A0A1D5PEP2 (R3H domain and coiled-coil containing 1) in Gallus gallus

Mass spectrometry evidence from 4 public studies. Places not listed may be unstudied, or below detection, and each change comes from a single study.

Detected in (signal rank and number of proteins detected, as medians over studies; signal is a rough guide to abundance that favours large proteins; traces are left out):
* DT40 cells — rank 1900 of 6100 (1 study)
* midbrain — rank 2200 of 5800 (1 study)
* chondrogenic micromass culture — rank 4000 of 5900 (1 study)

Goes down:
* chondrogenic micromass cultures from chicken embryonic limb bud chondroprogenitor cells; day 6 vs day 1 of chondrogenic culture: 1.6× (n=3)

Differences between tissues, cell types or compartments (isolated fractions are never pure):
* Gallus gallus embryo cells; migrasomes (collagen) vs cell body: 1.4× higher (n=3)